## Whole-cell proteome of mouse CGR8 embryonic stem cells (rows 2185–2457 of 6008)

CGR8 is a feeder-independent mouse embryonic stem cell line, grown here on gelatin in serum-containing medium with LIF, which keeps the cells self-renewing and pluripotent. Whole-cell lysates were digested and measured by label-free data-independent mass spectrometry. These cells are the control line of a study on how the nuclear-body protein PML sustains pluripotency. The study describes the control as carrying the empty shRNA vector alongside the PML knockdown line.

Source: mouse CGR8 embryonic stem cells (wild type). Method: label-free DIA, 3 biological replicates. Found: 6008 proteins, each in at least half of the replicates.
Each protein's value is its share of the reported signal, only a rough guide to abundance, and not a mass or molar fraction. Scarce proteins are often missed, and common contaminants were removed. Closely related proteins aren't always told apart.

- Rsl24d1, Probable ribosome biogenesis protein RLP24: 62 ppm
- Ppp1cc, Serine/threonine-protein phosphatase PP1-gamma catalytic subunit: 62 ppm
- Arhgap1, Rho GTPase-activating protein 1: 62 ppm
- Mrps34, Small ribosomal subunit protein mS34: 62 ppm
- Arhgef7, Rho guanine nucleotide exchange factor 7: 62 ppm
- Tdp2, Tyrosyl-DNA phosphodiesterase 2: 62 ppm
- Slc16a1, Monocarboxylate transporter 1: 62 ppm
- Wiz, Protein Wiz: 62 ppm
- Erc1, ELKS/Rab6-interacting/CAST family member 1: 62 ppm
- Kif20b, Kinesin-like protein KIF20B: 62 ppm
- Map4k4, Mitogen-activated protein kinase kinase kinase kinase 4: 62 ppm
- Ppm1a, Protein phosphatase 1A: 62 ppm
- Asph, Aspartyl/asparaginyl beta-hydroxylase: 62 ppm
- Isg20l2, Interferon-stimulated 20 kDa exonuclease-like 2: 62 ppm
- Arrb2, Beta-arrestin-2: 62 ppm
- Tm9sf2, Transmembrane 9 superfamily member 2: 61 ppm
- Rai14, Ankycorbin: 61 ppm
- Polr1g, DNA-directed RNA polymerase I subunit RPA34: 61 ppm
- Katna1, Katanin p60 ATPase-containing subunit A1: 61 ppm
- Hook1, Protein Hook homolog 1: 61 ppm
- Ndufv2, NADH dehydrogenase [ubiquinone] flavoprotein 2, mitochondrial: 61 ppm
- Polr1b, DNA-directed RNA polymerase I subunit RPA2: 61 ppm
- Ddx52, Probable ATP-dependent RNA helicase DDX52: 61 ppm
- Eif2b2, Translation initiation factor eIF2B subunit beta: 61 ppm
- Stau1, Double-stranded RNA-binding protein Staufen homolog 1: 61 ppm
- Ap2s1, AP-2 complex subunit sigma: 61 ppm
- Ralb, Ras-related protein Ral-B: 61 ppm
- Actr1a/Actr1b, Alpha-centractin: 61 ppm
- Znf329, Zinc finger protein 329: 61 ppm
- Iws1, Protein IWS1 homolog: 61 ppm
- Plxnb2, Plexin-B2: 61 ppm
- Ranbp9, Ran-binding protein 9: 61 ppm
- Rnf114, E3 ubiquitin-protein ligase RNF114: 61 ppm
- Pdxk, Pyridoxal kinase: 61 ppm
- Ncbp1, Nuclear cap-binding protein subunit 1: 61 ppm
- Ago2, Protein argonaute-2: 61 ppm
- Haus5, HAUS augmin-like complex subunit 5: 61 ppm
- Kpna1, Importin subunit alpha-5: 61 ppm
- Arhgef2, Rho guanine nucleotide exchange factor 2: 61 ppm
- Clptm1, Putative lipid scramblase CLPTM1: 61 ppm
- Coro6/Coro1c, Coronin-6: 61 ppm
- Safb2, Scaffold attachment factor B2: 61 ppm
- Exog, Nuclease EXOG, mitochondrial: 61 ppm
- Exosc5, Exosome complex component RRP46: 61 ppm
- Taf15, TAF15 RNA polymerase II, TATA box binding protein (TBP)-associated factor: 61 ppm
- Llgl2, LLGL scribble cell polarity complex component 2: 60 ppm
- Imp3, U3 small nucleolar ribonucleoprotein protein IMP3: 60 ppm
- Pkn2, Serine/threonine-protein kinase N2: 60 ppm
- Utp4, U3 small nucleolar RNA-associated protein 4 homolog: 60 ppm
- Rab9a, Ras-related protein Rab-9A: 60 ppm
- Tpm1, Tropomyosin alpha-1 chain: 60 ppm
- Cog2, Conserved oligomeric Golgi complex subunit 2: 60 ppm
- Mark2, Serine/threonine-protein kinase MARK2: 60 ppm
- Ptcd1, Pentatricopeptide repeat-containing protein 1, mitochondrial: 60 ppm
- Pgp, Glycerol-3-phosphate phosphatase: 60 ppm
- Mrps24, Small ribosomal subunit protein uS3m: 60 ppm, found in 2 of 3
- Sfxn1, Sideroflexin-1: 60 ppm
- Pdxdc1, Pyridoxal-dependent decarboxylase domain-containing protein 1: 60 ppm
- Ezh2, Histone-lysine N-methyltransferase EZH2: 60 ppm
- Acadvl, Very long-chain specific acyl-CoA dehydrogenase, mitochondrial: 60 ppm
- Mrrf, Ribosome-recycling factor, mitochondrial: 60 ppm
- Plk1, Serine/threonine-protein kinase PLK1: 60 ppm
- Dna2, DNA replication ATP-dependent helicase/nuclease DNA2: 60 ppm
- Parvb, Beta-parvin: 60 ppm
- Ciao1, Probable cytosolic iron-sulfur protein assembly protein CIAO1: 60 ppm
- Mad2l1, Mitotic spindle assembly checkpoint protein MAD2A: 60 ppm
- Mrpl46, Large ribosomal subunit protein mL46: 60 ppm
- Dars2, Aspartate--tRNA ligase, mitochondrial: 60 ppm
- Anapc1, Anaphase-promoting complex subunit 1: 60 ppm
- Cyb5r1, NADH-cytochrome b5 reductase 1: 60 ppm
- Vrk3, Serine/threonine-protein kinase VRK3: 59 ppm
- Ero1a, ERO1-like protein alpha: 59 ppm
- Supv3l1, ATP-dependent RNA helicase SUPV3L1, mitochondrial: 59 ppm
- Txlna, Alpha-taxilin: 59 ppm
- Ppie, Peptidyl-prolyl cis-trans isomerase E: 59 ppm
- Baz1a, Bromodomain adjacent to zinc finger domain protein 1A: 59 ppm
- Spout1, 28S rRNA (uridine-N(3))-methyltransferase: 59 ppm
- Brca1, Breast cancer type 1 susceptibility protein homolog: 59 ppm
- Taf9, Transcription initiation factor TFIID subunit 9: 59 ppm
- Gtpbp1, GTP-binding protein 1: 59 ppm
- Vrk1, Serine/threonine-protein kinase VRK1: 59 ppm
- Cdc16, Cell division cycle protein 16 homolog: 59 ppm
- Tgm2, Protein-glutamine gamma-glutamyltransferase 2: 59 ppm
- Jarid2, Protein Jumonji: 59 ppm
- Urb1, Nucleolar pre-ribosomal-associated protein 1: 59 ppm
- Hebp1, Heme-binding protein 1: 59 ppm
- Ccna2, Cyclin-A2: 59 ppm
- Max, Protein max: 59 ppm
- Arid3b, AT-rich interactive domain-containing protein 3B: 59 ppm
- Bckdk, Branched-chain alpha-ketoacid dehydrogenase kinase: 59 ppm
- Emc2, ER membrane protein complex subunit 2: 59 ppm
- Psmg1, Proteasome assembly chaperone 1: 59 ppm
- Spindoc, Spindlin interactor and repressor of chromatin-binding protein: 59 ppm
- Smyd5, Protein-lysine N-trimethyltransferase SMYD5: 59 ppm
- Snx1, Sorting nexin-1: 59 ppm
- Sfr1, Swi5-dependent recombination DNA repair protein 1 homolog: 59 ppm
- Atp5f1d, ATP synthase F(1) complex subunit delta, mitochondrial: 58 ppm
- Arl1, ADP-ribosylation factor-like protein 1: 58 ppm
- Gmfb, Glia maturation factor beta: 58 ppm
- Ly75, Lymphocyte antigen 75: 58 ppm
- Chmp4c, Charged multivesicular body protein 4c: 58 ppm
- Ndufs6, NADH dehydrogenase [ubiquinone] iron-sulfur protein 6, mitochondrial: 58 ppm
- Unc119b, Protein unc-119 homolog B: 58 ppm
- Bud23, 18S rRNA (guanine-N(7))-methyltransferase: 58 ppm
- Jup, Junction plakoglobin: 58 ppm
- Snap23, Synaptosomal-associated protein 23: 58 ppm
- Me1, NADP-dependent malic enzyme: 58 ppm
- Dap3, Small ribosomal subunit protein mS29: 58 ppm
- Cstf2t, Cleavage stimulation factor subunit 2 tau variant: 58 ppm
- Pwp1, Periodic tryptophan protein 1 homolog: 58 ppm
- Prpsap1, Phosphoribosyl pyrophosphate synthase-associated protein 1: 58 ppm
- Ddx51, ATP-dependent RNA helicase DDX51: 58 ppm
- Smchd1, Structural maintenance of chromosomes flexible hinge domain-containing protein 1: 58 ppm
- Icam1, Intercellular adhesion molecule 1: 58 ppm
- Prpf38a, Pre-mRNA-splicing factor 38A: 58 ppm
- Ttf2, Transcription termination factor 2: 58 ppm
- Tp53, Cellular tumor antigen p53: 58 ppm
- Aacs, Acetoacetyl-CoA synthetase: 58 ppm
- Tkfc, Triokinase/FMN cyclase: 58 ppm
- Dhps, Deoxyhypusine synthase: 58 ppm
- Isy1, Pre-mRNA-splicing factor ISY1 homolog: 58 ppm
- Gnl3l, Guanine nucleotide-binding protein-like 3-like protein: 58 ppm
- Mrpl44, Large ribosomal subunit protein mL44: 58 ppm
- Fkbp2, Peptidyl-prolyl cis-trans isomerase FKBP2: 58 ppm
- Vti1b, Vesicle transport through interaction with t-SNAREs homolog 1B: 58 ppm
- Dnmt3a, DNA (cytosine-5)-methyltransferase 3A: 58 ppm
- Coa3, Cytochrome c oxidase assembly factor 3 homolog, mitochondrial: 58 ppm
- Slc25a1, Tricarboxylate transport protein, mitochondrial: 58 ppm
- Gak, Cyclin-G-associated kinase: 58 ppm
- Cbl, E3 ubiquitin-protein ligase CBL: 57 ppm
- Lama5, Laminin subunit alpha-5: 57 ppm
- Pfkm, ATP-dependent 6-phosphofructokinase, muscle type: 57 ppm
- Ada, Adenosine deaminase: 57 ppm
- Pisd, Phosphatidylserine decarboxylase proenzyme, mitochondrial: 57 ppm
- Jmjd6, Bifunctional arginine demethylase and lysyl-hydroxylase JMJD6: 57 ppm
- Cbr3, Carbonyl reductase [NADPH] 3: 57 ppm
- Mcam, Cell surface glycoprotein MUC18: 57 ppm
- Fignl1, Fidgetin-like protein 1: 57 ppm
- Hjurp, Holliday junction recognition protein: 57 ppm
- Oard1, ADP-ribose glycohydrolase OARD1: 57 ppm
- Sun1, SUN domain-containing protein 1: 57 ppm
- Kdm3b, Lysine-specific demethylase 3B: 57 ppm
- Esrrb, Steroid hormone receptor ERR2: 57 ppm
- Nqo2, Ribosyldihydronicotinamide dehydrogenase [quinone]: 57 ppm
- Sgpl1, Sphingosine-1-phosphate lyase 1: 57 ppm
- Ranbp10, Ran-binding protein 10: 57 ppm
- Rab11fip1, Rab11 family-interacting protein 1: 57 ppm
- Med18, Mediator of RNA polymerase II transcription subunit 18: 57 ppm
- Timm17b, Mitochondrial import inner membrane translocase subunit Tim17-B: 57 ppm
- Stt3a, Dolichyl-diphosphooligosaccharide--protein glycosyltransferase subunit STT3A: 57 ppm
- Sap30, Histone deacetylase complex subunit SAP30: 57 ppm
- Golga5, Golgin subfamily A member 5: 57 ppm
- Mrpl14, Large ribosomal subunit protein uL14m: 57 ppm
- Prkar1a, cAMP-dependent protein kinase type I-alpha regulatory subunit: 57 ppm
- Gfm2, Ribosome-releasing factor 2, mitochondrial: 57 ppm
- Dhx29, ATP-dependent RNA helicase DHX29: 57 ppm
- Eif2b3, Eukaryotic translation initiation factor 2B, subunit 3: 57 ppm
- Ythdf1, YTH domain-containing family protein 1: 57 ppm
- Babam1, BRISC and BRCA1-A complex member 1: 57 ppm
- Rabepk, Rab9 effector protein with kelch motifs: 57 ppm
- Taco1, Translational activator of cytochrome c oxidase 1: 57 ppm
- Ajuba, LIM domain-containing protein ajuba: 57 ppm
- Cul5, Cullin-5: 57 ppm
- Tst, Thiosulfate sulfurtransferase: 57 ppm
- Ube2v2, Ubiquitin-conjugating enzyme E2 variant 2: 57 ppm
- Dazl, Deleted in azoospermia-like: 57 ppm
- Mtfr1l, Mitochondrial fission regulator 1-like: 57 ppm
- Ncbp3, Nuclear cap-binding protein subunit 3: 57 ppm
- Ppp4r2, Serine/threonine-protein phosphatase 4 regulatory subunit 2: 57 ppm
- Nelfa, Negative elongation factor A: 56 ppm
- Znf281, Zinc finger protein 281: 56 ppm
- Hsd17b11, Estradiol 17-beta-dehydrogenase 11: 56 ppm
- Nudt5, ADP-sugar pyrophosphatase: 56 ppm
- Rab8a, Ras-related protein Rab-8A: 56 ppm
- Cnot8, CCR4-NOT transcription complex subunit 8: 56 ppm
- Flot1, Flotillin-1: 56 ppm
- Atpaf1, ATP synthase mitochondrial F1 complex assembly factor 1: 56 ppm
- Alg5, Dolichyl-phosphate beta-glucosyltransferase: 56 ppm
- Thoc3, THO complex subunit 3: 56 ppm
- Smc6, Structural maintenance of chromosomes protein 6: 56 ppm
- Bcas2, Pre-mRNA-splicing factor SPF27: 56 ppm
- Rabggta, Geranylgeranyl transferase type-2 subunit alpha: 56 ppm
- Ankhd1, Ankyrin repeat and KH domain-containing 1: 56 ppm
- Ptpn6, Tyrosine-protein phosphatase non-receptor type 6: 56 ppm
- Pygm, Glycogen phosphorylase, muscle form: 56 ppm
- Rab1b, Ras-related protein Rab-1B: 56 ppm
- Znf346, Zinc finger protein 346: 56 ppm
- Ndufab1, Acyl carrier protein, mitochondrial: 56 ppm
- Txnip, Thioredoxin-interacting protein: 56 ppm
- Palm3, Paralemmin-3: 56 ppm
- Appl1, DCC-interacting protein 13-alpha: 56 ppm
- Rwdd4, RWD domain-containing protein 4: 56 ppm
- Tiprl, TIP41-like protein: 56 ppm
- Aen, Apoptosis-enhancing nuclease: 56 ppm
- Elp1, Elongator complex protein 1: 56 ppm
- Tamm41, Phosphatidate cytidylyltransferase, mitochondrial: 56 ppm
- Snx27, Sorting nexin-27: 56 ppm
- Skic3, Superkiller complex protein 3: 56 ppm
- Dbn1, Drebrin: 56 ppm
- Abracl, Costars family protein ABRACL: 56 ppm
- Lsm6, U6 snRNA-associated Sm-like protein LSm6: 56 ppm
- Fam162a, Protein FAM162A: 55 ppm
- Stmn2, Stathmin-2: 55 ppm
- Spart, Spartin: 55 ppm
- Csrp1, Cysteine and glycine-rich protein 1: 55 ppm
- Ahcyl2/Ahcyl1, Putative adenosylhomocysteinase 3: 55 ppm
- Srpra, Signal recognition particle receptor subunit alpha: 55 ppm
- H1-6, Histone H1t: 55 ppm
- Psmd10, 26S proteasome non-ATPase regulatory subunit 10: 55 ppm
- Lamp1, Lysosome-associated membrane glycoprotein 1: 55 ppm
- Pou5f1, POU domain, class 5, transcription factor 1: 55 ppm
- Xab2, Pre-mRNA-splicing factor SYF1: 55 ppm
- Znf106, Zinc finger protein 106: 55 ppm
- Samm50, Sorting and assembly machinery component 50 homolog: 55 ppm
- Pds5b, Sister chromatid cohesion protein PDS5 homolog B: 55 ppm
- Cwc25, Pre-mRNA-splicing factor CWC25 homolog: 55 ppm
- Tanc1, Protein TANC1: 55 ppm
- Ykt6, Synaptobrevin homolog YKT6: 55 ppm
- Rbm15, RNA-binding protein 15: 55 ppm
- Aldh18a1, Delta-1-pyrroline-5-carboxylate synthase: 55 ppm
- Mrpl47, Large ribosomal subunit protein uL29m: 55 ppm
- Gins4, DNA replication complex GINS protein SLD5: 55 ppm
- Hspb8, Heat shock protein beta-8: 55 ppm
- Polr1d, DNA-directed RNA polymerases I and III subunit RPAC2: 55 ppm
- Preb, Guanine nucleotide-exchange factor SEC12: 55 ppm
- Scpep1, Retinoid-inducible serine carboxypeptidase: 55 ppm
- Mrpl39, Large ribosomal subunit protein mL39: 55 ppm
- Nup37, Nucleoporin Nup37: 55 ppm
- Tsg101, Tumor susceptibility gene 101 protein: 55 ppm
- Tent4b, Terminal nucleotidyltransferase 4B: 55 ppm
- Samhd1, Deoxynucleoside triphosphate triphosphohydrolase SAMHD1: 55 ppm
- Kin, DNA/RNA-binding protein KIN17: 55 ppm
- Srpk1, SRSF protein kinase 1: 55 ppm
- Mphosph8, M-phase phosphoprotein 8: 54 ppm
- Rbm38, RNA-binding protein 38: 54 ppm
- Ublcp1, Ubiquitin-like domain-containing CTD phosphatase 1: 54 ppm
- Hddc2, 5'-deoxynucleotidase HDDC2: 54 ppm
- Hmgn2, Non-histone chromosomal protein HMG-17: 54 ppm
- Pxn, Paxillin: 54 ppm
- Ddah1, N(G),N(G)-dimethylarginine dimethylaminohydrolase 1: 54 ppm
- Cwf19l1, CWF19-like protein 1: 54 ppm
- RtcA, RNA 3'-terminal phosphate cyclase: 54 ppm
- Nop53, Ribosome biogenesis protein NOP53: 54 ppm
- Fmr1, Fragile X messenger ribonucleoprotein 1: 54 ppm
- Thy1, Thy-1 membrane glycoprotein: 54 ppm
- Mrps5, Small ribosomal subunit protein uS5m: 54 ppm
- Mia3, Transport and Golgi organization protein 1 homolog: 54 ppm
- Echdc2, Enoyl-CoA hydratase domain-containing protein 2, mitochondrial: 54 ppm
- Gna13, Guanine nucleotide-binding protein subunit alpha-13: 54 ppm
- Dcaf1, DDB1- and CUL4-associated factor 1: 54 ppm
- Inppl1, Phosphatidylinositol 3,4,5-trisphosphate 5-phosphatase 2: 54 ppm
- Aamp, Angio-associated migratory protein: 54 ppm
- Vps29, Vacuolar protein sorting-associated protein 29: 54 ppm
- Mpst, 3-mercaptopyruvate sulfurtransferase: 54 ppm
- Dhx38, RNA helicase: 54 ppm
- Pipox, Peroxisomal sarcosine oxidase: 54 ppm
- Wdr77, Methylosome protein WDR77: 54 ppm
- Ptms, Parathymosin: 54 ppm
- Cpne3, Copine-3: 54 ppm
- Dbr1, Lariat debranching enzyme: 54 ppm
- Asah1, Acid ceramidase: 53 ppm
- Topbp1, DNA topoisomerase 2-binding protein 1: 53 ppm
- Prim2, DNA primase large subunit: 53 ppm
- Gkap1, G kinase-anchoring protein 1: 53 ppm
- Bud13, BUD13 homolog: 53 ppm
- Micos10, MICOS complex subunit Mic10: 53 ppm
- Zfr, Zinc finger RNA-binding protein: 53 ppm
- Ttc4, Tetratricopeptide repeat protein 4: 53 ppm
- Gstm2, Glutathione S-transferase Mu 2: 53 ppm
- Exosc2, Exosome complex component RRP4: 53 ppm
- Sh3glb2, Endophilin-B2: 53 ppm
- Slc30a1, Proton-coupled zinc antiporter SLC30A1: 53 ppm
- Ints11, Integrator complex subunit 11: 53 ppm, found in 2 of 3